== Vnn1, Pantetheinase in Rattus norvegicus ==

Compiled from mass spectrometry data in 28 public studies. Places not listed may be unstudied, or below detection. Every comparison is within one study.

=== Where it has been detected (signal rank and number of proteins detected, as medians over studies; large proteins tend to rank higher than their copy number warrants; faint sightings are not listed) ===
* atrial cardiomyocytes — rank 430 of 4400 (1 study)
* right atrium — rank 590 of 5700 (1 study)
* astrocytes — rank 470 of 3700 (1 study)
* left atrium — rank 620 of 5600 (1 study)
* NR8383 cells — rank 740 of 6000 (1 study)
* Sertoli cells — rank 750 of 4400 (1 study)
* intestinal fluid — rank 250 of 480 (1 study)
* heart — rank 800 of 4200 (9 studies, middle half 710 to 1100)
* cardiac fibroblasts — rank 680 of 2800 (1 study)
* cardiomyocyte-neuron co-culture — rank 710 of 2500 (1 study)
* left ventricle — rank 1100 of 5400 (1 study)
* heart left ventricle — rank 960 of 3400 (3 studies, 700 to 1300)
* right ventricle — rank 1200 of 5300 (1 study)
* cardiomyocytes — rank 1100 of 4000 (3 studies, 840 to 3000)
* kidney tubules — rank 1300 of 5900 (1 study)
* lung — rank 1700 of 7600 (2 studies, 1600 to 1800)
* primitive heart tube — rank 1700 of 7100 (1 study)
* kidney — rank 1800 of 7300 (3 studies, 1700 to 2400)
* urine — rank 1100 of 1900 (1 study)
* glomerulus — rank 2000 of 6200 (1 study)
* testis — rank 3200 of 5600 (1 study)

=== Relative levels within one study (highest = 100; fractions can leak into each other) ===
* right atrium 100, left atrium 97, left ventricle 48, right ventricle 37
* kidney 100, lung 96, testis 41

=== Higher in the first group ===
* heart tissue of rats | myocardial infarction vs sham operation, 15 days after operation | 1.6x (n=3)

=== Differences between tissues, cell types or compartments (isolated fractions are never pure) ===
* Rattus norvegicus | C6 glioma cells vs astrocytes | quantified only in Astrocytes alone (n=11)
* Rattus norvegicus | cardiac fibroblasts vs cardiomyocytes | 1.9x higher (n=3)
* heart tissue of rats | left atrium vs left ventricle | 1.9x higher (n=3)
* heart tissue of rats | right atrium vs right ventricle | 2.5x higher (n=3)
* Rattus norvegicus | testis vs kidney | 2.4x lower (n=4)